arcR – HTH-type transcriptional regulator ArcR in Staphylococcus aureus [Q2FUY1]

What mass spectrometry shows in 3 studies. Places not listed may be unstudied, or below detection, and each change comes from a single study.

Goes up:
sorafenib-resistant isolate (1st) vs wild type, in Staphylococcus aureus NCTC 8325 cells grown in B medium: 11-fold (n=4)
sorafenib-resistant isolate (3rd) vs wild type, in Staphylococcus aureus NCTC 8325 cells grown in B medium: 17-fold (n=4)
3.13 µM I16 vs DMSO, stationary phase, in Staphylococcus aureus NCTC 8325 cultures in stationary growth phase: 1.6-fold (n=3)
6 µM L15 (5 h) vs DMSO, in Staphylococcus aureus USA300 Lac (JE2) cells: 1.6-fold (n=4)